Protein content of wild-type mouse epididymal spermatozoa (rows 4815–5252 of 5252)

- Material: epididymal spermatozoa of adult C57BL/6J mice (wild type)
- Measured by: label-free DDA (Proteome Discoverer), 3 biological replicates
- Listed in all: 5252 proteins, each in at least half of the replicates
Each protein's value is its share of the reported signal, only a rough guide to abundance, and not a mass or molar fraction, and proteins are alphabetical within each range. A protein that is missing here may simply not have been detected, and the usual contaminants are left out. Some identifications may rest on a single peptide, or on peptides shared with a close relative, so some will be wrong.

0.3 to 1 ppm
- 4921504E06Rik (RIKEN cDNA 4921504E06 gene)
- 6820408C15Rik (RIKEN cDNA 6820408C15 gene)
- Abca5 (ATP-binding cassette, sub-family A member 5)
- Abcc1 (Multidrug resistance-associated protein 1)
- Abcf3 (ATP-binding cassette sub-family F member 3)
- Acss2 (Propionate--CoA ligase)
- Adam9 (ADAM metallopeptidase domain 9)
- Afdn (Afadin, adherens junction formation factor)
- Akap17a (A-kinase anchor protein 17A)
- Akap9 (A kinase anchor protein 9)
- Allc (Probable inactive allantoicase)
- Alox12 (Polyunsaturated fatty acid lipoxygenase ALOX12)
- Alox5 (Arachidonate 5-lipoxygenase)
- Anapc4 (Anaphase-promoting complex subunit 4)
- Ankrd13a (Ankyrin repeat domain-containing protein 13A)
- Ano3 (Anoctamin-3)
- Apol11b (Apolipoprotein L 11b)
- Aqr (RNA helicase aquarius)
- Arglu1 (Arginine and glutamate rich 1)
- Arhgap17 (Rho GTPase activating protein 17)
- Arsb (Arylsulfatase B)
- Atp10a (Phospholipid-transporting ATPase VA)
- Atp13a3 (Polyamine-transporting ATPase 13A3)
- Atrx (Transcriptional regulator ATRX)
- B4galt7 (Beta-1,4-galactosyltransferase 7)
- Bltp1 (Bridge-like lipid transfer protein family member 1)
- Brox (BRO1 domain-containing protein BROX)
- Bsdc1 (BSD domain-containing protein 1)
- Ccdc12 (Coiled-coil domain-containing protein 12)
- Ccdc186 (Coiled-coil domain-containing protein 186)
- Cd200 (CD200 molecule)
- Cdh13 (Cadherin-13)
- Cdh17 (Cadherin-17)
- Cdh18 (Cadherin 18)
- Cers5 (Ceramide synthase 5)
- Cert1 (Ceramide transfer protein)
- Chrdl1 (Chordin-like protein 1)
- Chst14 (Carbohydrate sulfotransferase 14)
- Ciao2a (Cytosolic iron-sulfur assembly component 2A)
- Ciapin1 (Anamorsin)
- Clcn7 (Chloride channel, voltage-sensitive 7)
- Cln8 (Protein CLN8)
- Cluap1 (Clusterin-associated protein 1)
- Col3a1 (Collagen alpha-1(III) chain)
- Col6a1 (Collagen alpha-1(VI) chain)
- Comp (Cartilage oligomeric matrix protein)
- Cpsf4 (Cleavage and polyadenylation specificity factor subunit 4)
- Cyb5d2 (Neuferricin)
- Daam1 (Disheveled-associated activator of morphogenesis 1)
- Dars2 (Aspartate--tRNA ligase, mitochondrial)
- Ddx39a (ATP-dependent RNA helicase DDX39A)
- Dhx29 (ATP-dependent RNA helicase DHX29)
- Dhx30 (ATP-dependent RNA helicase DHX30)
- Dnajc30 (DnaJ homolog subfamily C member 30, mitochondrial)
- Eef2k (Eukaryotic elongation factor 2 kinase)
- Efemp2 (Epidermal growth factor-containing fibulin-like extracellular matrix protein 2)
- Elmod2 (ELMO domain-containing protein 2)
- Elp1 (Elongator complex protein 1)
- Epb41l3 (Band 4.1-like protein 3)
- Epb41l5 (Band 4.1-like protein 5)
- Erbin (Erbb2 interacting protein)
- Erich6b (Glutamate rich 6B)
- Exoc6b (Exocyst complex component 6B)
- Exosc7 (Exosome complex exonuclease RRP42)
- Exosc8 (Exosome complex component RRP43)
- Extl3 (Exostoses (Multiple)-like 3)
- Fam187a (Ig-like V-type domain-containing protein FAM187A)
- Fam234b (Protein FAM234B)
- Fam8a1 (Family with sequence similarity 8, member A1)
- Far1 (Fatty acyl-CoA reductase 1)
- Fars2 (Phenylalanine--tRNA ligase, mitochondrial)
- Fhip2a (FHF complex subunit HOOK interacting protein 2A)
- Fip1l1 (Pre-mRNA 3'-end-processing factor FIP1)
- Fnbp1 (Formin binding protein 1)
- Fsd1l (FSD1-like protein)
- Ftdc1 (Ferritin)
- Gm550 (Predicted gene 550)
- Gm6760 (Predicted gene 6760)
- Gnl1 (Guanine nucleotide-binding protein-like 1)
- Gpc4 (Glypican-4)
- Gprc5c (G protein-coupled receptor, family C, group 5, member C)
- Gps2 (G protein pathway suppressor 2)
- Gramd4 (GRAM domain containing 4)
- H2-Eb1 (Histocompatibility 2, class II antigen E beta)
- H2-Q10 (H-2 class I histocompatibility antigen, Q10 alpha chain)
- H2al1e (Histone H2A)
- Hdac2 (Histone deacetylase)
- Hdac3 (Histone deacetylase 3)
- Hmgcs1 (Hydroxymethylglutaryl-CoA synthase, cytoplasmic)
- Hmgn3 (High mobility group nucleosome-binding domain-containing protein 3)
- Hsd3b7 (3 beta-hydroxysteroid dehydrogenase type 7)
- Htatsf1 (17S U2 SnRNP complex component HTATSF1)
- Igbp1 (Immunoglobulin-binding protein 1)
- Igkv15-103 (Immunoglobulin kappa chain variable 15-103)
- Ikbip (Inhibitor of nuclear factor kappa-B kinase-interacting protein)
- Il1rap (Interleukin 1 receptor accessory protein)
- IntS13 (Integrator complex subunit 13)
- Ints2 (Integrator complex subunit 2)
- Ipo8 (Importin 8)
- Ipo9 (Importin 9)
- Kcnab2 (Voltage-gated potassium channel subunit beta-1)
- Kcnq1 (Potassium voltage-gated channel subfamily KQT member 1)
- Knstrn (Kinetochore-localized astrin/SPAG5 binding)
- Lactb2 (Endoribonuclease LACTB2)
- Lcn9 (Epididymal-specific lipocalin-9)
- Lmod1 (Leiomodin-1)
- Lrrc69 (Leucine-rich repeat-containing protein 69)
- Lrrc8e (Volume-regulated anion channel subunit LRRC8E)
- Lsm2 (U6 snRNA-associated Sm-like protein LSm2)
- Lsm7 (LSM7 homolog, U6 small nuclear RNA and mRNA degradation associated)
- Lyrm9 (LYR motif-containing protein 9)
- Marcksl1 (MARCKS-related protein)
- Mbd2 (Methyl-CpG-binding domain protein 2)
- Meig1 (Meiosis expressed gene 1)
- Mfi (Protein MFI)
- Mgat4d (Alpha-1,3-mannosyl-glycoprotein 4-beta-N-acetylglucosaminyltransferase-like protein MGAT4D)
- Mical1 ([F-actin]-monooxygenase MICAL1)
- Micu2 (Calcium uptake protein 2, mitochondrial)
- Mmgt2 (Membrane magnesium transporter 2)
- Mob3a (MOB kinase activator 3A)
- Mon2 (Protein MON2 homolog)
- Mre11 (Double-strand break repair protein MRE11)
- Mrpl32 (Large ribosomal subunit protein bL32m)
- Mrpl50 (Large ribosomal subunit protein mL50)
- Mrps24 (Small ribosomal subunit protein uS3m)
- Mtmr12 (Myotubularin related protein 12)
- Myo1e (Unconventional myosin-Ie)
- Myo1g (Unconventional myosin-Ig)
- Naaladl2 (N-acetylated alpha-linked acidic dipeptidase-like 2)
- Nagpa (N-acetylglucosamine-1-phosphodiester alpha-N-acetylglucosaminidase)
- Naprt (Nicotinate phosphoribosyltransferase)
- Nectin2 (Nectin-2)
- Nelfcd (Negative elongation factor D)
- Nelfe (Negative elongation factor E)
- Nemp1 (Nuclear envelope integral membrane protein 1)
- Nfib (Nuclear factor 1)
- Nfix (Nuclear factor 1 X-type)
- Nfkbib (NF-kappa-B inhibitor beta)
- Nme6 (Nucleoside diphosphate kinase 6)
- Nmt2 (Glycylpeptide N-tetradecanoyltransferase 2)
- Oga (Protein O-GlcNAcase)
- Osbpl10 (Oxysterol-binding protein-related protein 10)
- Otogl (Otogelin-like protein)
- Ovca2 (Esterase OVCA2)
- Pcp4l1 (Purkinje cell protein 4-like protein 1)
- Pds5a (PDS5 cohesin associated factor A)
- Pdzk1ip1 (PDZK1-interacting protein 1)
- Pelo (Protein pelota homolog)
- Pex10 (Peroxisome biogenesis factor 10)
- Pf4 (Platelet factor 4)
- Pfdn1 (Prefoldin subunit 1)
- Pfdn5 (Prefoldin subunit 5)
- Pfkfb2 (6-phosphofructo-2-kinase/fructose-2,6-bisphosphatase 2)
- Phf2 (Lysine-specific demethylase PHF2)
- Phkb (Phosphorylase b kinase regulatory subunit)
- Pigp (Phosphatidylinositol N-acetylglucosaminyltransferase subunit P)
- Pik3c2a (Phosphatidylinositol 4-phosphate 3-kinase C2 domain-containing subunit alpha)
- Plod3 (Multifunctional procollagen lysine hydroxylase and glycosyltransferase LH3)
- Pltp (Phospholipid transfer protein)
- Pogz (Pogo transposable element with ZNF domain)
- Polr1c (Polymerase (RNA) I polypeptide C)
- Polr2e (DNA-directed RNA polymerases I, II, and III subunit RPABC1)
- Pomk (Protein O-mannose kinase)
- Ppp1r21 (Protein phosphatase 1 regulatory subunit 21)
- Pqbp1 (Polyglutamine-binding protein 1)
- Psmg3 (Proteasome assembly chaperone 3)
- Ptk2b (Protein-tyrosine kinase 2-beta)
- Pus7l (Pseudouridylate synthase PUS7L)
- Pxn (Paxillin)
- Rab23 (RAB23, member RAS oncogene family)
- Rab3ip (RAB3A interacting protein)
- Rab4a (Ras-related protein Rab-4A)
- Rai14 (Ankycorbin)
- Ralbp1 (RalA-binding protein 1)
- Rbm10 (RNA-binding protein 10)
- Rbm5 (RNA-binding protein 5)
- Retreg2 (Reticulophagy regulator 2)
- Rgs18 (Regulator of G-protein signaling 18)
- Ric1 (Guanine nucleotide exchange factor subunit RIC1)
- Rnf121 (Ring finger protein 121)
- Rnf170 (Ring finger protein 170)
- Rnf2 (E3 ubiquitin-protein ligase RING2)
- Rnf5 (E3 ubiquitin-protein ligase RNF5)
- Rnmt (mRNA (guanine-N(7))-methyltransferase)
- Rpa3 (Replication protein A 14 kDa subunit)
- Rrm2b (Ribonucleotide reductase M2 B (TP53 inducible))
- Rtn1 (Reticulon-1)
- Safb2 (Scaffold attachment factor B2)
- Sart3 (Spliceosome associated factor 3, U4/U6 recycling protein)
- Scyl1 (N-terminal kinase-like protein)
- Scyl2 (SCY1-like protein 2)
- Scyl3 (Protein-associating with the carboxyl-terminal domain of ezrin)
- Sdcbp (Syndecan binding protein)
- Sfrp1 (Secreted frizzled-related protein 1)
- Sh3kbp1 (SH3 domain-containing kinase-binding protein 1)
- Slc25a15 (Mitochondrial ornithine transporter 1)
- Slc35b3 (Adenosine 3'-phospho 5'-phosphosulfate transporter 2)
- Slc35e1 (Solute carrier family 35 member E1)
- Slc38a10 (Solute carrier family 38, member 10)
- Slc39a8 (Metal cation symporter ZIP8)
- Slc4a7 (Anion exchange protein)
- Slc9a8 (Sodium/hydrogen exchanger 8)
- Smarca1 (SWI/SNF-related matrix-associated actin-dependent regulator of chromatin subfamily A member 1)
- Smarca4 (SWI/SNF-related matrix-associated actin-dependent regulator of chromatin subfamily A member 4)
- Sms (Spermine synthase)
- Sntb2 (Beta-2-syntrophin)
- Spint1 (Kunitz-type protease inhibitor 1)
- Sptlc2 (Serine palmitoyltransferase 2)
- Stag1 (Cohesin subunit SA)
- Stag2 (Cohesin subunit SA-2)
- Stat1 (Signal transducer and activator of transcription)
- Strip1 (Striatin-interacting protein 1)
- Strip2 (Striatin-interacting proteins 2)
- Stx3 (Syntaxin-3)
- Sugct (Succinyl-CoA:glutarate CoA-transferase)
- Sumf2 (Inactive C-alpha-formylglycine-generating enzyme 2)
- Supv3l1 (ATP-dependent RNA helicase SUPV3L1, mitochondrial)
- Tap2 (Antigen peptide transporter 2)
- Tbc1d10a (TBC1 domain family, member 10a)
- Tbc1d10b (TBC1 domain family member 10B)
- Tbc1d8b (TBC1 domain family member 8B)
- Tbxas1 (Thromboxane A synthase 1, platelet)
- Tesl1 (Testin)
- Tfpi (Tissue factor pathway inhibitor)
- Thoc7 (THO complex subunit 7 homolog)
- Thumpd3 (tRNA (guanine(6)-N(2))-methyltransferase THUMP3)
- Tmcc3 (Transmembrane and coiled-coil domain protein 3)
- Tmem186 (Transmembrane protein 186)
- Tmem217 (Transmembrane protein 217)
- Tmub2 (Transmembrane and ubiquitin-like domain-containing protein 2)
- Tor3a (Torsin-3A)
- Ttc6 (Tetratricopeptide repeat domain 6)
- Ttc9c (Tetratricopeptide repeat protein 9C)
- Tubg1 (Tubulin gamma-1 chain)
- Ubl3 (Ubiquitin-like protein 3)
- Umod (Uromodulin)
- Unc45b (Protein unc-45 homolog B)
- Uqcc4 (Ubiquinol-cytochrome c reductase complex assembly factor 4)
- Vamp7 (Vesicle-associated membrane protein 7)
- Vars2 (Valine--tRNA ligase, mitochondrial)
- Vps33a (VPS33A CORVET/HOPS core subunit)
- Wbp11 (WW domain-binding protein 11)
- Wdfy3 (WD repeat and FYVE domain containing 3)
- Wls (Protein wntless homolog)
- Xrcc5 (X-ray repair cross-complementing protein 5)
- Zc3h14 (Zinc finger CCCH domain-containing protein 14)
- Zc3hc1 (Zinc finger, C3HC type 1)
- Zfp326 (DBIRD complex subunit ZNF326)
- Zfyve21 (Zinc finger, FYVE domain containing 21)
- Zfyve27 (Protrudin)
- Zkscan3 (Zinc finger protein with KRAB and SCAN domains 3)

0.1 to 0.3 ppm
- 1700029H14Rik (RIKEN cDNA 1700029H14 gene)
- 2410002F23Rik (RIKEN cDNA 2410002F23 gene)
- Abr (Active breakpoint cluster region-related protein)
- Acsbg1 (Long-chain-fatty-acid--CoA ligase ACSBG1)
- Actr10 (Actin-related protein 10)
- Adat3 (Adenosine deaminase, tRNA-specific 3)
- Afg2a (vesicle-fusing ATPase)
- Ahctf1 (AT hook containing transcription factor 1)
- Ahcyl2 (Putative adenosylhomocysteinase 3)
- Akr1cl (Aldo-keto reductase family 1, member C-like)
- Akt1 (non-specific serine/threonine protein kinase)
- Ampd3 (AMP deaminase)
- Anapc1 (Anaphase-promoting complex subunit 1)
- Ankmy2 (Ankyrin repeat and MYND domain-containing protein 2)
- Apbb1ip (Amyloid beta A4 precursor protein-binding family B member 1-interacting protein)
- Apoa2 (Apolipoprotein A-II)
- Arid1b (AT-rich interactive domain-containing protein 1B)
- Ash2l (ASH2 like histone lysine methyltransferase complex subunit)
- Atg10 (Ubiquitin-like-conjugating enzyme ATG10)
- Atp1a2 (Sodium/potassium-transporting ATPase subunit alpha)
- Atxn7l3b (Ataxin-7-like protein 3B)
- B3galt6 (Beta-1,3-galactosyltransferase 6)
- B4galnt1 (Beta-1,4 N-acetylgalactosaminyltransferase 1)
- Bccip (BRCA2 and CDKN1A-interacting protein)
- Brd4 (Bromodomain-containing protein 4)
- Btaf1 (B-TFIID TATA-box binding protein associated factor 1)
- C2cd2 (C2 domain-containing protein 2)
- Cacna1c (Voltage-dependent L-type calcium channel subunit alpha)
- Ccdc167 (Coiled-coil domain-containing protein 167)
- Cdc23 (Cell division cycle protein 23 homolog)
- Ciao2b (Cytosolic iron-sulfur assembly component 2B)
- Col15a1 (Collagen alpha-1(XV) chain)
- Cpe (Carboxypeptidase E)
- Crnkl1 (Crooked neck-like protein 1)
- Cspg4 (Chondroitin sulfate proteoglycan 4)
- Ctc1 (CST complex subunit CTC1)
- Ctdnep1 (CTD nuclear envelope phosphatase 1)
- Cwc22 (Pre-mRNA-splicing factor CWC22 homolog)
- Cyb5r4 (Cytochrome b5 reductase 4)
- Cyp39a1 (Cytochrome P450, family 39, subfamily a, polypeptide 1)
- Cyp4a30b (Cytochrome P450, family 4, subfamily a, polypeptide 30b)
- Cyth4 (Cytohesin-4)
- Dcaf10 (DDB1- and CUL4-associated factor 10)
- Dclk1 (Serine/threonine-protein kinase DCLK1)
- Dennd6a (Protein DENND6A)
- Dgat1 (Diacylglycerol O-acyltransferase 1)
- Dmd (Dystrophin)
- Dnajc7 (DnaJ heat shock protein family (Hsp40) member C7)
- Dnajc8 (DnaJ homolog subfamily C member 8)
- Dnm1 (Dynamin-1)
- Dock1 (Dedicator of cytokinesis protein 1)
- Emc10 (ER membrane protein complex subunit 10)
- Eml1 (Echinoderm microtubule associated protein like 1)
- Fadd (FAS-associated death domain protein)
- Fam81b (Family with sequence similarity 81, member B)
- Fas (Tumor necrosis factor receptor superfamily member 6)
- Fkrp (Ribitol 5-phosphate transferase FKRP)
- Fmnl3 (Formin-like protein 3)
- Fmr1 (Fragile X mental retardation syndrome 1 homolog)
- Galnt4 (Polypeptide N-acetylgalactosaminyltransferase 4)
- Gipc1 (PDZ domain-containing protein GIPC1)
- Gmpr (GMP reductase 1)
- Golph3l (Golgi phosphoprotein 3-like)
- Gpat4 (Glycerol-3-phosphate acyltransferase 4)
- Hbs1l (HBS1-like protein)
- Hck (Tyrosine-protein kinase HCK)
- Hspa12b (Heat shock 70 kDa protein 12B)
- Hyal6 (Hyaluronidase)
- Idnk (gluconokinase)
- Ifi214 (Pyrin and HIN domain-containing protein 1-like)
- Inpp4a (phosphatidylinositol-3,4-bisphosphate 4-phosphatase)
- Kcnj13 (Potassium inwardly-rectifying channel, subfamily J, member 13)
- Kpna1 (Importin subunit alpha-5)
- Kti12 (Protein KTI12 homolog)
- Leo1 (RNA polymerase-associated protein LEO1)
- Lhcgr (Luteinizing hormone/choriogonadotropin receptor)
- Llgl2 (LLGL scribble cell polarity complex component 2)
- Lmo7 (LIM domain only 7)
- Lrrc14 (Leucine-rich repeat-containing protein 14)
- Ltbp4 (Latent transforming growth factor beta binding protein 4)
- Lzic (Protein LZIC)
- Mapkapk2 (MAP kinase-activated protein kinase 2)
- Mapkapk5 (MAP kinase-activated protein kinase 5)
- Mbd3 (Methyl-CpG binding domain protein 3)
- Mcm3 (DNA replication licensing factor MCM3)
- Mcm5 (DNA replication licensing factor MCM5)
- Me3 (NADP-dependent malic enzyme, mitochondrial)
- Mknk1 (MAP kinase-interacting serine/threonine kinase 1)
- Mnat1 (CDK-activating kinase assembly factor MAT1)
- Mrpl34 (Large ribosomal subunit protein bL34m)
- Msh2 (DNA mismatch repair protein Msh2)
- Mta3 (Metastasis associated 3)
- Myd88 (Myeloid differentiation primary response protein MyD88)
- Ncdn (Neurochondrin)
- Ncoa5 (Nuclear receptor coactivator 5)
- Nek7 (Serine/threonine-protein kinase Nek7)
- Nubp2 (Nucleotide binding protein 2)
- Nudt16l1 (Nudix hydrolase 16 like 1)
- Nxn (Nucleoredoxin)
- Oard1 (O-acyl-ADP-ribose deacylase 1)
- Osgep (N(6)-L-threonylcarbamoyladenine synthase)
- Parpbp (PCNA-interacting partner)
- Pawr (PRKC apoptosis WT1 regulator protein)
- Pcna (Proliferating cell nuclear antigen)
- Pdlim2 (PDZ and LIM domain protein 2)
- Pdlim7 (PDZ and LIM domain protein 7)
- Plac8 (Placenta-specific gene 8 protein)
- Plcb1 (1-phosphatidylinositol 4,5-bisphosphate phosphodiesterase beta-1)
- Pnpla7 (Patatin-like phospholipase domain containing 7)
- Polr2a (DNA-directed RNA polymerase subunit)
- Postn (Periostin)
- Ppm1j (Protein phosphatase 1J)
- Ppp1r13l (RelA-associated inhibitor)
- Ppp6r2 (Protein phosphatase 6, regulatory subunit 2)
- Prelp (Prolargin)
- Prkd2 (Serine/threonine-protein kinase D2)
- Prorsd1 (Prolyl-tRNA synthetase associated domain-containing protein 1)
- Pusl1 (tRNA pseudouridine synthase-like 1)
- Rab12 (RAB12, member RAS oncogene family)
- Rabl6 (Rab-like protein 6)
- Ranbp10 (RAN binding protein 10)
- Rasa3 (Ras GTPase-activating protein 3)
- Rbmxl2 (RNA binding motif protein, X-linked-like 2)
- Rdh13 (Retinol dehydrogenase 13)
- Rprd1a (Regulation of nuclear pre-mRNA domain-containing protein 1A)
- S100a13 (Protein S100-A13)
- Scrn1 (Secernin 1)
- Selenoi (Ethanolaminephosphotransferase 1)
- Septin5 (Septin-5)
- Setd7 (Histone-lysine N-methyltransferase SETD7)
- Sh3bp1 (SH3-domain binding protein 1)
- Sh3gl2 (SH3-domain GRB2-like 2)
- Shc3 (SHC-transforming protein 3)
- Slc29a3 (Equilibrative nucleoside transporter 3)
- Slc30a5 (Zinc transporter)
- Slc35a1 (Solute carrier family 35 (CMP-sialic acid transporter), member 1)
- Slc43a1 (Large neutral amino acids transporter small subunit 3)
- Slc4a8 (Electroneutral sodium bicarbonate exchanger 1)
- Smoc2 (SPARC-related modular calcium-binding protein 2)
- Snx27 (Sorting nexin-27)
- Son (Son DNA binding protein)
- Sorl1 (Sortilin-related receptor)
- Sp3 (Transcription factor Sp3)
- Sphk1 (Sphingosine kinase 1)
- Sqstm1 (Sequestosome 1)
- Stard4 (StAR-related lipid transfer protein 4)
- Stbd1 (Starch-binding domain-containing protein 1)
- Stim2 (Stromal interaction molecule 2)
- Stk25 (Serine/threonine-protein kinase 25)
- Taok1 (Serine/threonine-protein kinase TAO1)
- Tapt1 (Transmembrane anterior posterior transformation protein 1)
- Tbc1d22a (TBC1 domain family, member 22a)
- Tfip11 (Tuftelin-interacting protein 11)
- Thumpd1 (THUMP domain-containing protein 1)
- Tmem161b (Transmembrane protein 161B)
- Tmod1 (Tropomodulin-1)
- Tmppe (Transmembrane protein with metallophosphoesterase domain)
- Tpbg (Trophoblast glycoprotein)
- Trappc2b (Trafficking protein particle complex 2B)
- Trmt11 (tRNA methyltransferase 11)
- Trmt2a (tRNA (uracil-5-)-methyltransferase homolog A)
- Ube2g2 (Ubiquitin-conjugating enzyme E2G 2)
- Ubxn7 (UBX domain-containing protein 7)
- Ubxn8 (UBX domain-containing protein 8)
- Uhrf2 (E3 ubiquitin-protein ligase UHRF2)
- Utp20 (Small subunit processome component 20 homolog)
- Uxs1 (UDP-glucuronic acid decarboxylase 1)
- Vangl1 (Vang-like protein 1)
- Vip (Vasoactive intestinal polypeptide)
- Vps13d (Vacuolar protein sorting 13D)
- Vsig10 (V-set and immunoglobulin domain-containing protein 10)
- Xrcc1 (DNA repair protein XRCC1)
- Xylt2 (Xylosyltransferase 2)
- Yap1 (Yes-associated protein 1)
- Zdhhc16 (Zinc finger, DHHC domain containing 16)
- Zfp105 (Zinc finger protein 105)
- Zfyve16 (Zinc finger FYVE domain-containing protein 16)
- Zmynd8 (Zinc finger, MYND-type containing 8)

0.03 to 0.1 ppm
- Acap2 (Arf-GAP with coiled-coil, ANK repeat and PH domain-containing protein)
- Actn2 (Alpha-actinin-2)
- Akap13 (A kinase anchor protein 13)
- Bank1 (B cell scaffold protein with ankyrin repeats 1)
- Fmnl1 (Formin-like 1)
- Iqcm (IQ motif containing M)
- Plekhg5 (Pleckstrin homology domain containing, family G (with RhoGef domain) member 5)
- Rab27a (Ras-related protein Rab-27A)
- Rnasel (Ribonuclease L (2', 5'-oligoisoadenylate synthetase-dependent))